== Large ribosomal subunit protein eL36x (RPL36C) in Arabidopsis thaliana [Q9LZ57] ==

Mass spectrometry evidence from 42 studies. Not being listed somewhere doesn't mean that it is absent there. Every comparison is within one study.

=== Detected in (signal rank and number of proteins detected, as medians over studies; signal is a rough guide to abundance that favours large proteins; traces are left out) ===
mature pollen  no. 52 of 3700 (1 study)
embryo  no. 190 of 1900 (1 study)
seed  no. 460 of 7800 (1 study)
cultured cells  no. 290 of 2800 (1 study)
whole plant  no. 410 of 4800 (4 studies, 240 to 610)
rosette  no. 520 of 4600 (2 studies, 350 to 700)
seedling  no. 710 of 4000 (13 studies, middle half 340 to 1100)
seedling (Arabidopsis thaliana with Actinacidiphila bryophytorum)  no. 620 of 2400 (1 study)
seedling (Arabidopsis thaliana with Actinacidiphila cocklensis)  no. 750 of 2400 (1 study)
leaf  no. 870 of 3000 (7 studies, 250 to 1500)
root  no. 1500 of 7100 (4 studies, 540 to 3800)
dry seed  no. 950 of 2800 (1 study)
shoot  no. 1100 of 3700 (3 studies, 540 to 1600)

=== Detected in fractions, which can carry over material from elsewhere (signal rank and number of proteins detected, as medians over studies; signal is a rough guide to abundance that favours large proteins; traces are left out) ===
seed, monosomes  no. 69 of 6300 (1 study)
chloroplasts  no. 460 of 3700 (1 study)
seed, polysomes  no. 590 of 5300 (1 study)
leaf, membranes  no. 370 of 1500 (1 study)
inflorescence, nuclei-enriched extract  no. 680 of 3200 (1 study)
shoot, thylakoids  no. 760 of 2600 (1 study)

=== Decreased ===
Cvi-0 vs Col-0, imbibed seeds, monosomal fraction — seeds of Arabidopsis thaliana accession Cvi-0 vs seeds of Arabidopsis thaliana accession Col-0 — 9.9-fold (n=3)
150 mM NaCl for 2 days vs untreated, in Col-0 — seedlings of Arabidopsis thaliana Col-0 — 8.2-fold (n=3)
nitrogen starvation vs control with nitrogen — Arabidopsis thaliana Col-0 plants — 2-fold (n=4)
nitrogen starvation vs control with nitrogen, in atg5 knockout — Arabidopsis thaliana plants — 2.3-fold (n=4)
nitrogen starvation vs control with nitrogen, in atg7 knockout — Arabidopsis thaliana plants — 3.1-fold (n=4)
nitrogen starvation vs control with nitrogen, in atg8 nine-gene mutant — Arabidopsis thaliana plants — 2.1-fold (n=4)

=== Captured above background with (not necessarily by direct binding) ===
SPL-GFP anti-GFP pull-down vs input — anti-GFP pull-downs from nuclear extracts of induced inflorescences of Arabidopsis thaliana pSPL:SPL-GFP pAP1:AP1-GR ap1 cal plants at 9 days after induction vs nuclear extracts of induced inflorescences of Arabidopsis thaliana pSPL:SPL-GFP pAP1:AP1-GR ap1 cal plants at 9 days after induction — 6.1-fold (n=4)
GAPCP1-GFP pull-down vs GFP alone — anti-GFP pull-downs of granule-enriched lysate from Arabidopsis thaliana seedlings grown in liquid culture at room temperature — quantified only in GAPCP1-GFP (n=4)
ERC1-TurboID pull-down vs TurboID alone — streptavidin pull-downs of biotinylated proteins from Arabidopsis thaliana seedlings expressing TurboID — 5.9-fold (n=3)